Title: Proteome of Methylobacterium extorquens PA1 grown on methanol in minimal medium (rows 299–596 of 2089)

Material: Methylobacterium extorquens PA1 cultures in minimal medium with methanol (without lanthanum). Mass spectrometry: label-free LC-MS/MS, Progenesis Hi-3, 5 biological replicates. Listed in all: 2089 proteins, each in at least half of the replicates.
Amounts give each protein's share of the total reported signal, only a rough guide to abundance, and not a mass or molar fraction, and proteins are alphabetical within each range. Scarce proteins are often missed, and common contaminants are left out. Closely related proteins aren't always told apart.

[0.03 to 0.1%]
Acetyl-coenzyme A synthetase (acsA); Arginine--tRNA ligase (argS); Chaperone protein DnaJ (dnaJ); Aspartyl/glutamyl-tRNA(Asn/Gln) amidotransferase subunit B (gatB); Lanmodulin (lanM); 3-isopropylmalate dehydratase large subunit (leuC); Probable transcriptional regulatory protein Mchl_0946 (Mchl_0946); NADH-quinone oxidoreductase subunit D (nuoD); Phosphoglycerate kinase (pgk); Proline--tRNA ligase (proS).
CTP synthase (pyrG); Ribonuclease PH (rph); Serine--tRNA ligase (serS); Sec-independent protein translocase protein TatA (tatA); Tryptophan synthase alpha chain (trpA); geranylgeranyl pyrophosphate synthase (WP_003597325.1); pyruvate dehydrogenase (acetyl-transferring) E1 component subunit alpha (WP_003597457.1); O-acetylhomoserine aminocarboxypropyltransferase (WP_003597927.1); oxidoreductase (WP_003597950.1); alkene reductase (WP_003597994.1).
hypothetical protein (WP_003597998.1); methylmalonyl-CoA epimerase (WP_003598176.1); oxidoreductase (WP_003598614.1); ribosome maturation factor (WP_003598935.1); glutamine--fructose-6-phosphate aminotransferase (WP_003599099.1); aspartyl/glutamyl-tRNA(Asn/Gln) amidotransferase subunit C (WP_003599355.1); molecular chaperone GroES (WP_003599372.1); inositol monophosphatase (WP_003599504.1); ribose-phosphate pyrophosphokinase (WP_003599505.1); 4Fe-4S ferredoxin (WP_003599509.1).
malic protein NAD-binding (WP_003599589.1); heat-shock protein (WP_003599933.1); 2-dehydropantoate 2-reductase (WP_003600053.1); hypothetical protein (WP_003600212.1); sigma-54-dependent Fis family transcriptional regulator (WP_003600268.1); ribosome silencing factor RsfS (WP_003600601.1); ATP-binding protein (WP_003601036.1); hypothetical protein (WP_003601213.1); 50S ribosomal protein L32 (WP_003601373.1); cell division protein FtsH (WP_003601516.1).
toluene tolerance protein (WP_003601709.1); hopanoid biosynthesis associated radical SAM protein HpnH (WP_003601722.1); porin (WP_003601863.1); 5-aminolevulinate synthase (WP_003601960.1); triose-phosphate isomerase (WP_003602146.1); UDP-N-acetylmuramate--L-alanine ligase (WP_003602503.1); protein tolB (WP_003602805.1); adenylosuccinate lyase (WP_003602995.1); 50S ribosomal protein L21 (WP_003603091.1); DNA recombination/repair protein RecA (WP_003603414.1).
glucose dehydrogenase (WP_003603561.1); inosine-5-monophosphate dehydrogenase (WP_003603909.1); GTP cyclohydrolase I (WP_003603913.1); beta-hydroxydecanoyl-ACP dehydratase (WP_003604006.1); D-glycerate dehydrogenase (WP_003604009.1); two-component system response regulator (WP_003604011.1); argininosuccinate synthase (WP_003604474.1); inositol monophosphatase (WP_003604530.1); hypothetical protein (WP_003604638.1); (2Fe-2S) ferredoxin (WP_003604694.1).
hypothetical protein (WP_003605391.1); enoyl-[acyl-carrier-protein] reductase (WP_003605474.1); 5'-nucleotidase SurE (WP_003605704.1); delta-aminolevulinic acid dehydratase (WP_003605713.1); PhnA protein (WP_003606133.1); sulfate adenylyltransferase subunit 2 (WP_003606413.1); energy-dependent translational throttle protein EttA (WP_003606693.1); amidophosphoribosyltransferase (WP_004446262.1); hypothetical protein (WP_004446306.1); nitrogen regulatory protein P-II 1 (WP_004447263.1).
phosphoribosylformylglycinamidine synthase II (WP_012251839.1); MucR family transcriptional regulator (WP_012251990.1); tryptophan--tRNA ligase (WP_012252104.1); 3-isopropylmalate dehydratase small subunit (WP_012252105.1); bifunctional ornithine acetyltransferase/N-acetylglutamate synthase (WP_012252120.1); hypothetical protein (WP_012252201.1); hypothetical protein (WP_012252215.1); malonyl CoA-acyl carrier protein transacylase (WP_012252329.1); beta-ketoacyl-ACP reductase (WP_012252330.1); aminodeoxychorismate lyase (WP_012252331.1).
phosphoribosylformylglycinamidine synthase subunit PurS (WP_012252363.1); carbamoyl phosphate synthase small subunit (WP_012252377.1); chorismate mutase (WP_012252404.1); phosphoserine aminotransferase (WP_012252410.1); heme biosynthesis protein HemY (WP_012252473.1); glutathione peroxidase (WP_012252550.1); hypothetical protein (WP_012252596.1); hypothetical protein (WP_012252649.1); 3-beta-hydroxy-Delta(5)-steroid dehydrogenase (WP_012252699.1); ribonucleotide-diphosphate reductase subunit alpha (WP_012252767.1).
phosphatase (WP_012252894.1); cobalt ABC transporter substrate-binding protein (WP_012252945.1); cytochrome bd oxidase subunit I (WP_012252991.1); amidase (WP_012253006.1); cysteine synthase A (WP_012253018.1); preprotein translocase subunit SecA (WP_012253094.1); WP_012253124.1; hypothetical protein (WP_012253157.1); calcium-binding protein (WP_012253162.1); methionine synthase (WP_012253198.1).
phenylalanine--tRNA ligase subunit beta (WP_012253218.1); 2-oxoglutarate dehydrogenase subunit E1 (WP_012253229.1); dihydrolipoyl dehydrogenase (WP_012253231.1); hypothetical protein (WP_012253342.1); pterin dehydratase (WP_012253369.1); bifunctional pyrroloquinoline quinone biosynthesis protein C/D (WP_012253378.1); formylmethanofuran dehydrogenase subunit C (WP_012253383.1); TonB-dependent receptor (WP_012253404.1); type I polyketide synthase (WP_012253491.1); hypothetical protein (WP_012253504.1).
homoserine dehydrogenase (WP_012253505.1); Hsp33 family chaperone (WP_012253537.1); glycogen phosphorylase (WP_012253549.1); transcriptional regulator (WP_012253607.1); AMP-dependent synthetase (WP_012253630.1); co-chaperone YbbN (WP_012253701.1); peroxiredoxin (WP_012253743.1); threonine--tRNA ligase (WP_012253760.1); isoleucine--tRNA ligase (WP_012253764.1); hypothetical protein (WP_012253766.1).
ferredoxin--NADP(+) reductase (WP_012253769.1); hypothetical protein (WP_012253773.1); NAD(P)-dependent oxidoreductase (WP_012253822.1); 4-hydroxy-tetrahydrodipicolinate reductase (WP_012253921.1); 3-mercaptopyruvate sulfurtransferase (WP_012253972.1); hypothetical protein (WP_012253978.1); DNA gyrase subunit B (WP_012253979.1); serine protease (WP_012254034.1); hypothetical protein (WP_012254048.1); membrane protein (WP_012254082.1).
signal recognition particle-docking protein FtsY (WP_012254096.1); pyruvate dehydrogenase complex dihydrolipoamide acetyltransferase (WP_012254144.1); dihydrolipoyl dehydrogenase (WP_012254145.1); bifunctional 2-C-methyl-D-erythritol 4-phosphate cytidylyltransferase/2-C-methyl-D-erythritol 2,4-cyclodiphosphate synthase (WP_012254169.1); hypothetical protein (WP_012254178.1); tungsten ABC transporter substrate-binding protein (WP_012254199.1); hypoxanthine phosphoribosyltransferase (WP_012254206.1); GMP synthetase (WP_012254264.1); cell division protein FtsZ (WP_012254279.1); hypothetical protein (WP_012254281.1).
glutathione S-transferase (WP_012254326.1); hypothetical protein (WP_012254401.1); aminotransferase (WP_012254402.1); hypothetical protein (WP_012254420.1); 3-hydroxyacyl-CoA dehydrogenase (WP_012254516.1); UTP--glucose-1-phosphate uridylyltransferase (WP_012254544.1); sporulation protein (WP_012254650.1); peptidase M29 (WP_012254710.1); heat-shock protein Hsp20 (WP_012254734.1); NAD(P)-dependent oxidoreductase (WP_012254903.1).
UDP-glucose 4-epimerase (WP_012254925.1); TetR family transcriptional regulator (WP_012254973.1); RNA-binding protein S4 (WP_012255056.1); CarD family transcriptional regulator (WP_012255072.1); quinone oxidoreductase (WP_012255090.1); DEAD/DEAH box helicase (WP_012255150.1); 2-hydroxyhepta-2,4-diene-1,7-dioate isomerase (WP_012255167.1); acetylornithine transaminase (WP_012255222.1); WP_012255285.1; methionine--tRNA ligase (WP_012255314.1).
protein-export membrane protein SecD (WP_012255346.1); nitroreductase (WP_012255523.1); phosoglucose isomerase (WP_012255581.1); hypothetical protein (WP_012255599.1); peptidyl-prolyl cis-trans isomerase (WP_012255635.1); peptidyl-prolyl cis-trans isomerase (WP_012255720.1); protein-L-isoaspartate O-methyltransferase (WP_012255748.1); cystathionine beta-lyase (WP_015822000.1); hypothetical protein (WP_015822994.1); peptidase M4 (WP_015824133.1).
preprotein translocase subunit SecE (WP_015824155.1); ornithine carbamoyltransferase (WP_015952284.1); DNA-binding response regulator (WP_041358837.1); NADH-quinone oxidoreductase subunit G (WP_042508728.1); 3-phosphoshikimate 1-carboxyvinyltransferase (WP_042508819.1); MFS transporter (WP_042508880.1); invasion protein (WP_042508898.1); hypothetical protein (WP_052293435.1); Membrane protein insertase YidC (yidC); Succinate dehydrogenase [ubiquinone] flavoprotein subunit 2, mitochondrial (YJL045W) from Saccharomyces cerevisiae.

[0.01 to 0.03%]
Alanine--tRNA ligase (alaS); Argininosuccinate lyase (argH); Glutamate--tRNA ligase 1 (gltX1); NADH-quinone oxidoreductase subunit C (nuoC); hypothetical protein (WP_003597162.1); hypothetical protein (WP_003597164.1); serine protease (WP_003597196.1); hypothetical protein (WP_003597543.1); ATP phosphoribosyltransferase (WP_003597715.1); alpha/beta hydrolase (WP_003597918.1); hypothetical protein (WP_003597964.1).
2,3-bisphosphoglycerate-dependent phosphoglycerate mutase (WP_003598075.1); LysR family transcriptional regulator (WP_003598214.1); DNA-directed RNA polymerase sigma-70 factor (WP_003598272.1); hypothetical protein (WP_003598599.1); zinc protease (WP_003599161.1); peptide chain release factor 1 (WP_003599953.1); nitrogen regulatory protein P-II 1 (WP_003600526.1); phosphate transport system regulatory protein PhoU (WP_003600785.1); trehalose-6-phosphate synthase (WP_003601206.1); (2Fe-2S)-binding protein (WP_003601627.1); hypothetical protein (WP_003601858.1).
acyl carrier protein (WP_003601886.1); protein TolR (WP_003602685.1); iron transporter (WP_003602880.1); hypothetical protein (WP_003603094.1); MFS transporter (WP_003603128.1); fructose 1,6-bisphosphatase (WP_003603189.1); acetyl-CoA carboxylase carboxyl transferase subunit beta (WP_003603557.1); phosphate starvation protein PhoH (WP_003603768.1); NADH-quinone oxidoreductase subunit E (WP_003604593.1); DNA-directed RNA polymerase sigma-70 factor (WP_003604688.1); acetylglutamate kinase (WP_003605284.1).
hypothetical protein (WP_003605301.1); hypothetical protein (WP_003605770.1); SAM-dependent methyltransferase (WP_003606502.1); peptidase S1 (WP_003606880.1); alpha/beta hydrolase (WP_004446355.1); SUF system Fe-S cluster assembly protein (WP_004446369.1); hypothetical protein (WP_004446452.1); hypothetical protein (WP_004446489.1); succinate dehydrogenase iron-sulfur subunit (WP_004446642.1); pyridine nucleotide-disulfide oxidoreductase (WP_004446824.1); transporter (WP_004446854.1).
protease (WP_012251999.1); peptidase M32 (WP_012252088.1); hypothetical protein (WP_012252145.1); alpha/beta hydrolase (WP_012252175.1); peptidase S9 (WP_012252216.1); phosphoribosylformylglycinamidine synthase I (WP_012252364.1); peptide-methionine (R)-S-oxide reductase (WP_012252592.1); hypothetical protein (WP_012252600.1); D-amino acid aminotransferase (WP_012252690.1); acetyl-CoA carboxylase biotin carboxylase subunit (WP_012252763.1); hypothetical protein (WP_012252953.1).
cobalamin biosynthesis protein CobW (WP_012253064.1); uroporphyrinogen decarboxylase (WP_012253110.1); ATP phosphoribosyltransferase regulatory subunit (WP_012253112.1); histidine phosphotransferase (WP_012253137.1); dihydropteroate synthase (WP_012253374.1); histidinol dehydrogenase (WP_012253518.1); phosphoribosylformylglycinamidine cyclo-ligase (WP_012253576.1); oxidoreductase (WP_012253602.1); MBL fold metallo-hydrolase (WP_012253649.1); hypothetical protein (WP_012253734.1); C4-dicarboxylate ABC transporter (WP_012253763.1).
zinc protease (WP_012253767.1); photosystem reaction center subunit H (WP_012253771.1); hypothetical protein (WP_012253819.1); glucose-1-phosphate thymidylyltransferase (WP_012253823.1) from Methylobacterium extorquens; 5'-methylthioadenosine phosphorylase (WP_012253953.1); DEAD/DEAH box helicase (WP_012253975.1); chemotaxis sensory transducer (WP_012254021.1); quinolinate synthetase (WP_012254022.1); 2-isopropylmalate synthase (WP_012254049.1); dihydroxy-acid dehydratase (WP_012254050.1); NAD(P) transhydrogenase subunit alpha (WP_012254122.1).
RND transporter MFP subunit (WP_012254180.1); D-alanyl-D-alanine carboxypeptidase (WP_012254250.1); succinyl-CoA--3-ketoacid-CoA transferase (WP_012254252.1); 2-dehydropantoate 2-reductase (WP_012254269.1); peptide chain release factor 2 (WP_012254306.1); glycine--tRNA ligase subunit beta (WP_012254406.1); hypothetical protein (WP_012254439.1); acetyl-CoA acetyltransferase (WP_012254518.1); threonine synthase (WP_012254527.1); hypothetical protein (WP_012254560.1); hypothetical protein (WP_012254568.1).
NAD(P)-dependent oxidoreductase (WP_012254924.1); phosphoribosylamine--glycine ligase (WP_012255065.1); ABC transporter (WP_012255134.1); hypothetical protein (WP_012255215.1); NAD-dependent succinate-semialdehyde dehydrogenase (WP_012255328.1); dihydroorotase (WP_012255410.1); amidohydrolase (WP_012255423.1); nitrate ABC transporter substrate-binding protein (WP_012255469.1); mannose-1-phosphate guanylyltransferase (WP_012255519.1); DEAD/DEAH box helicase (WP_012255534.1); hypothetical protein (WP_012255598.1).
acylaldehyde oxidase (WP_012255602.1); beta-ketoacyl-ACP synthase II (WP_012255617.1); sodium:proton antiporter (WP_012255633.1); valine--tRNA ligase (WP_012255745.1); SDR family oxidoreductase (WP_012255776.1); tol-pal system protein YbgF (WP_012255870.1); NADH-quinone oxidoreductase (WP_012752230.1); GntR family transcriptional regulator (WP_012752280.1); malate:quinone oxidoreductase (WP_015822123.1); chromosome partitioning protein ParB (WP_015822179.1); tryptophan synthase subunit beta (WP_042508631.1).
gamma carbonic anhydrase family protein (WP_042508773.1); leucine--tRNA ligase (WP_042508779.1); universal stress protein UspA (WP_042508794.1); phosphoribosyl-ATP pyrophosphatase (WP_042508857.1); 3,4-dihydroxy-2-butanone-4-phosphate synthase (WP_042508889.1); endoribonuclease (WP_042508998.1); dimethylmenaquinone methyltransferase (WP_042509237.1); acyl-[acyl-carrier-protein]--UDP-N-acetylglucosamine O-acyltransferase (WP_042509274.1).